Title: ERAP2 – Endoplasmic reticulum aminopeptidase 2 in Bos taurus

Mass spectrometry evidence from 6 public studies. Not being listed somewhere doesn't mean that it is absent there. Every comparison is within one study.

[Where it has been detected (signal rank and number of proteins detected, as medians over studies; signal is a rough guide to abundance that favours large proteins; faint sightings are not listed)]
- testis: #1000 of 4400 (1 study)
- submandibular gland: #1800 of 3100 (1 study)
- kidney: #2500 of 5200 (1 study)
- arcuate nucleus: #2700 of 4300 (1 study)
- granulosa cells: #2700 of 4100 (1 study)
- anterior pituitary: #2600 of 3800 (1 study)